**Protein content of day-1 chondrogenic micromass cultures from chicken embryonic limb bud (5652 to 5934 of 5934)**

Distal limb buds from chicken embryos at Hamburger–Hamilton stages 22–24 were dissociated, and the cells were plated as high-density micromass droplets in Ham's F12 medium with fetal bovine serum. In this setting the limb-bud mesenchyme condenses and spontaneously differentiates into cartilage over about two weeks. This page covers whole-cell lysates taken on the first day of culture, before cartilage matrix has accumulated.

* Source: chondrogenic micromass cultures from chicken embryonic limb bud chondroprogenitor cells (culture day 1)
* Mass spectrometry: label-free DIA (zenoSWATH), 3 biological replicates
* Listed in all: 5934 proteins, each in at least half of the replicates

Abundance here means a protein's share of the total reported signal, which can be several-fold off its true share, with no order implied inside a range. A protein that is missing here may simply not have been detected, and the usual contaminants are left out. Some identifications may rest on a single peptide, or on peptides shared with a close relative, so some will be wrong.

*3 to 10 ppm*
* A0A1D5NWV2 (PTB domain-containing protein)
* A0A1D5P6B0 (Procollagen C-endopeptidase enhancer)
* A0A1D5PFJ8 (Family with sequence similarity 8 member A1)
* A0A1D5PIP5 (Uncharacterized protein)
* A0A1D5PL18 (DNA helicase)
* A0A1D5PQW7 (Uncharacterized protein)
* A0A1D5PTQ1 (FERM domain containing 4A)
* A0A2L0P0M0 (Zyxin protein)
* A0A3Q2TV15 (Reverse transcriptase domain-containing protein)
* A0A3Q2TVR4 (DOP1 leucine zipper like protein B)
* A0A3Q2U0U3 (Uncharacterized protein)
* ABCC1 (Multidrug resistance-associated protein 1)
* ABCC4 (Multidrug resistance protein 4)
* ACOX2 (Acyl-coenzyme A oxidase)
* ACOX3 (Acyl-coenzyme A oxidase)
* ADARB1 (Uncharacterized protein)
* ADCY9 (Adenylate cyclase type 9)
* AK5 (Nucleoside-diphosphate kinase)
* AMFR (Uncharacterized protein)
* ANGEL1 (Endo/exonuclease/phosphatase domain-containing protein)
* ANKRD13D (Uncharacterized protein)
* ANKRD49 (ANK_REP_REGION domain-containing protein)
* ANXA1 (Maillard deglycase)
* AP4B1 (AP complex subunit beta)
* AP4S1 (Clat_adaptor_s domain-containing protein)
* ARHGEF18 (Uncharacterized protein)
* ASAP2 (Uncharacterized protein)
* ATG9 (Autophagy-related protein 9)
* ATP6V0A4 (V-type proton ATPase subunit a)
* ATP9B (Phospholipid-transporting ATPase)
* B3GNT9 (Hexosyltransferase)
* BACH2 (Uncharacterized protein)
* BAP1 (Ubiquitin carboxyl-terminal hydrolase)
* BBS4 (TPR_REGION domain-containing protein)
* BCL11B (Uncharacterized protein)
* bFGF (Fibroblast growth factor)
* BIN3 (BAR domain-containing protein)
* BLOC1S1 (Biogenesis of lysosome-related organelles complex 1 subunit 1)
* C7H2ORF69 (Uncharacterized protein)
* CBFA2T3 (Protein CBFA2T3)
* CCM2 (PID domain-containing protein)
* CD44 (CD44 antigen)
* CD99 (Uncharacterized protein)
* CELF5 (Uncharacterized protein)
* CENPU (Centromere protein U)
* CLCN5 (Chloride channel protein)
* CLCN7 (Chloride channel protein)
* CNKSR2 (Uncharacterized protein)
* COL10A1 (C1q domain-containing protein)
* COL4A1 (Collagen IV NC1 domain-containing protein)
* COMMD7 (COMM domain-containing protein)
* CPAMD8 (Kazal-like domain-containing protein)
* CREB5 (Uncharacterized protein)
* cytostructural (IFAPa-400)
* DACT1 (DAPPER1)
* DALRD3 (DALR_1 domain-containing protein)
* DCLK2 (Uncharacterized protein)
* DDHD2 (DDHD domain-containing protein)
* DEC205 (Lymphocyte antigen 75)
* DET1 (Uncharacterized protein)
* DMGDH (Uncharacterized protein)
* DOLPP1 (Dolichyldiphosphatase)
* E-Tmod (Tropomodulin)
* ECT2 (Uncharacterized protein)
* EDEM2 (alpha-1,2-Mannosidase)
* EFEMP1 (Uncharacterized protein)
* ELF1 (ETS domain-containing protein)
* ENPP4 (AP3A hydrolase)
* EPS8 (SH3 domain-containing protein)
* ETFRF1 (Uncharacterized protein)
* EYA4 (Eyes absent homolog)
* FAM206A (Actin-binding transcription modulator)
* FAM207A (Uncharacterized protein)
* FAM21C (CAP-ZIP_m domain-containing protein)
* FAM92A (Uncharacterized protein)
* FASTK (RAP domain-containing protein)
* FAT3 (Uncharacterized protein)
* FBXO30 (Uncharacterized protein)
* FER (Tyrosine-protein kinase)
* FIGN (AAA domain-containing protein)
* FIGNL1 (AAA domain-containing protein)
* FKBP12.6 (Peptidylprolyl isomerase)
* FRMD4B (FERM domain-containing protein)
* FXN (Frataxin intermediate form)
* GABPB2 (ANK_REP_REGION domain-containing protein)
* GALC (Galactocerebrosidase)
* GDE1 (GP-PDE domain-containing protein)
* GKAP1 (Uncharacterized protein)
* GLI2 (Transcriptional activator GLI3)
* GLRX2 (Glutaredoxin domain-containing protein)
* GPALPP1 (GPALPP motifs-containing protein 1)
* GSTCD (Glutathione S-transferase C-terminal domain-containing protein)
* GUF1 (Tr-type G domain-containing protein)
* HAGH (Hydroxyacylglutathione hydrolase, mitochondrial)
* HDAC9 (Histone deacetylase)
* HSD11B1L (Hydroxysteroid 11-beta-dehydrogenase 1-like protein)
* HYKK (APH domain-containing protein)
* IDUA (Uncharacterized protein)
* INPP5K (Inositol-polyphosphate 5-phosphatase)
* IRAK2 (Interleukin-1 receptor-associated kinase-like 2)
* ITGA9 (Integrin_alpha2 domain-containing protein)
* ITM2A (Integral membrane protein 2)
* ITM2B (Integral membrane protein 2)
* ITPR2 (Uncharacterized protein)
* KAZN (Uncharacterized protein)
* KIAA0355 (DUF4745 domain-containing protein)
* KIAA0922 (TMEM131_like domain-containing protein)
* KLF12 (Uncharacterized protein)
* KNOP1 (SMAP domain-containing protein)
* KRT75 (Type II alpha-keratin IIB)
* LIMS2 (Uncharacterized protein)
* LIN9 (DIRP domain-containing protein)
* LNPK (Endoplasmic reticulum junction formation protein lunapark)
* LOC100857637 (Uncharacterized protein)
* LOC101749378 (Rho-GAP domain-containing protein)
* LOC107050235 (LsmAD domain-containing protein)
* LOC107056801 (HD domain-containing protein)
* LOC415852 (Sulfotransferase)
* LOC416622 (Uncharacterized protein)
* LOC418927 (DNA-directed RNA polymerases I and III subunit RPAC2)
* LOC424430 (PKS_ER domain-containing protein)
* LRRC75A (Uncharacterized protein)
* M6PR (Uncharacterized protein)
* MAD2L1BP (Uncharacterized protein)
* MAOA (Amino_oxidase domain-containing protein)
* MARS2 (Methionine--tRNA ligase)
* MCRS1 (FHA domain-containing protein)
* MKL1 (SAP domain-containing protein)
* MLYCD (Uncharacterized protein)
* MPG (3-methyladenine DNA glycosidase)
* MPP7 (MAGUK p55 subfamily member 7)
* MTIF3 (IF3_N domain-containing protein)
* MTSS1L (IMD domain-containing protein)
* MYOM2 (Uncharacterized protein)
* NDEL1 (Nuclear distribution protein nudE-like 1)
* NDRG1 (Uncharacterized protein)
* NLRP1L (Uncharacterized protein)
* NRDE2 (Uncharacterized protein)
* OGFR (OGFr_N domain-containing protein)
* OSBPL6 (Oxysterol-binding protein)
* OSCP1 (Uncharacterized protein)
* PHEX (Uncharacterized protein)
* PHOSPHO2 (Uncharacterized protein)
* PIK3CD (Phosphatidylinositol-4,5-bisphosphate 3-kinase)
* PKP4 (Uncharacterized protein)
* PLEKHG1 (Uncharacterized protein)
* PLEKHO2 (PH domain-containing protein)
* PLXNB3 (Sema domain-containing protein)
* PPP1R12C (Protein phosphatase 1 regulatory subunit)
* PROS1 (Vitamin K-dependent protein S)
* PRTFDC1 (Hypoxanthine phosphoribosyltransferase)
* PTGES3L (CS domain-containing protein)
* PXDC1 (PX domain-containing protein)
* Q07784 (Titin)
* Q6QAZ9 (Annexin)
* RABEPK (Rab9 effector protein with kelch motifs)
* rad17 (Cell cycle checkpoint protein RAD17)
* RAPGEF2 (Cyclic nucleotide ras GEF)
* RB1CC1 (ATG11 domain-containing protein)
* RBL1 (Uncharacterized protein)
* RCJMB04_14h18 (C2H2-type domain-containing protein)
* RCJMB04_16b11 (Solute carrier family 35 member A3)
* RCJMB04_20e14 (Poly(A)-specific ribonuclease PARN)
* RCJMB04_22e14 (Sorting nexin-14)
* RCJMB04_28h16 (KRAB domain-containing protein)
* RCJMB04_28i17 (Lysosomal acid phosphatase)
* RCJMB04_2i20 (Cyclin-C)
* RCJMB04_8a2 (RDHE2 dehydrogenase)
* RCJMB04_8p18 (Squalene synthase)
* RFLNB (Uncharacterized protein)
* RHOJ (Uncharacterized protein)
* RNF10 (RING finger protein 10)
* RNF219 (RING-type domain-containing protein)
* RNF5 (RING-type domain-containing protein)
* ROBO2 (Roundabout-like protein 2)
* RSBN1L (Uncharacterized protein)
* SARAF (Store-operated calcium entry-associated regulatory factor)
* SASH1 (Uncharacterized protein)
* SCAP (Sterol regulatory element-binding protein cleavage-activating protein)
* SCIN (Adseverin)
* SDC2 (Syndecan)
* SELENOS (Uncharacterized protein)
* SENP7 (ULP_PROTEASE domain-containing protein)
* SEPT7 (Septin)
* SLC2A10 (MFS domain-containing protein)
* SLC35B4 (Uncharacterized protein)
* SLC38A7 (Aa_trans domain-containing protein)
* SLC39A11 (Uncharacterized protein)
* SMC6 (SMC_N domain-containing protein)
* SNX11 (PX domain-containing protein)
* SNX33 (Sorting nexin)
* SPAG5 (Uncharacterized protein)
* SRPX (Uncharacterized protein)
* STARD13 (Uncharacterized protein)
* STXBP5 (Uncharacterized protein)
* SUGCT (Uncharacterized protein)
* TAF7 (TAFII55_N domain-containing protein)
* TAF8 (TBP-associated factor 8)
* TANGO2 (Uncharacterized protein)
* TBC1D25 (Rab-GAP TBC domain-containing protein)
* TBX2 (TBX domain-containing protein)
* TEAD4 (Transcriptional enhancer factor TEF-3)
* TECPR2 (Uncharacterized protein)
* TFAP4 (BHLH domain-containing protein)
* TGFBRAP1 (CNH domain-containing protein)
* TIGAR
* TMEM201 (Uncharacterized protein)
* TRDMT1 (Uncharacterized protein)
* TRIM2 (Uncharacterized protein)
* TSC22D2 (Uncharacterized protein)
* TTC8 (TPR_REGION domain-containing protein)
* TTK (Protein kinase domain-containing protein)
* TUBGCP6 (Uncharacterized protein)
* UACA (ANK_REP_REGION domain-containing protein)
* USP33 (Ubiquitin carboxyl-terminal hydrolase)
* VEGFD (PDGF_2 domain-containing protein)
* VPS13C (Uncharacterized protein)
* VSTM2L (Ig-like domain-containing protein)
* WDR25 (WD_REPEATS_REGION domain-containing protein)
* WDR7 (Uncharacterized protein)
* WRNIP1 (UBZ4-type domain-containing protein)
* XPA (DNA repair protein-complementing XP-A cells homolog)
* XYLT2 (Protein xylosyltransferase)
* ZBTB33 (Uncharacterized protein)
* ZFC3H1 (TPR_REGION domain-containing protein)

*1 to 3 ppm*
* A0A1D5PME9 (Leucine rich repeat containing 15)
* A0A3Q2TWB5 (Neuroligin 2)
* A0A3Q2U2A4 (Uncharacterized protein)
* A0A3Q2UGY8 (Uncharacterized protein)
* ANGPTL1 (Fibrinogen C-terminal domain-containing protein)
* BG12 (BG12)
* DEF6 (PH domain-containing protein)
* E1BTA1 (GPI ethanolamine phosphate transferase 3)
* E1BZ15 (Solute carrier family 35 member E2B)
* EOGT (EGF domain-specific O-linked N-acetylglucosamine transferase)
* FIG4 (SAC domain-containing protein)
* GPT2 (Aminotran_1_2 domain-containing protein)
* HYAL1 (Hyaluronidase)
* IL-18 (Interleukin-18)
* L7NTB9 (Hox D12)
* LDB3 (PDZ domain-containing protein)
* LOC112531360 (Uncharacterized protein)
* MANBAL4 (Mannosidase beta like)
* MARK3 (Uncharacterized protein)
* Meis2 (Homeoprotein Meis2a.1)
* NAT9 (N-acetyltransferase domain-containing protein)
* NIT1 (CN hydrolase domain-containing protein)
* NOC (Nocturnin)
* NUP210 (Uncharacterized protein)
* PDE1A (Phosphodiesterase)
* PEAK1 (Protein kinase domain-containing protein)
* PIGG (Uncharacterized protein)
* PIK3CB (Phosphatidylinositol-4,5-bisphosphate 3-kinase)
* PLVAP (Uncharacterized protein)
* PNISR (Uncharacterized protein)
* PPM1E (PPM-type phosphatase domain-containing protein)
* PPP3R1 (Protein phospatase 3 regulatory subunit B alpha isoform type 1)
* PRKCE (Protein kinase C)
* PUSL1 (tRNA pseudouridine synthase)
* RBM48 (RNA-binding protein 48)
* RCJMB04_17h6 (Signal-regulatory protein)
* RCJMB04_3d11 (BHLH domain-containing protein)
* RPL29 (60S ribosomal protein L29)
* SDK1 (Protein sidekick-1)
* SESN1 (Uncharacterized protein)
* SGO1 (Shugoshin_C domain-containing protein)
* SH2B3 (Uncharacterized protein)
* SHPRH (Uncharacterized protein)
* SLC2A13 (MFS domain-containing protein)
* SOX6 (HMG box domain-containing protein)
* SPICE1 (Coiled-coil domain-containing protein 52)
* ST3GAL3 (Uncharacterized protein)
* TBC1D8B (Uncharacterized protein)
* TGFBR2 (Serine/threonine-protein kinase receptor)
* TPCN2 (Uncharacterized protein)
* TPN (TAP binding protein)
* TPPP3 (Tubulin polymerization-promoting protein family member 3)
* TSHZ2 (Uncharacterized protein)
* TTC33 (TPR_REGION domain-containing protein)
* USP40 (USP domain-containing protein)
* V9GWB4 (Zinc finger CCCH-type, RNA binding motif and serine/arginine rich 2)
* XPC (Uncharacterized protein)

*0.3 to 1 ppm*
* F1NIU4 (LIM zinc-binding domain-containing protein)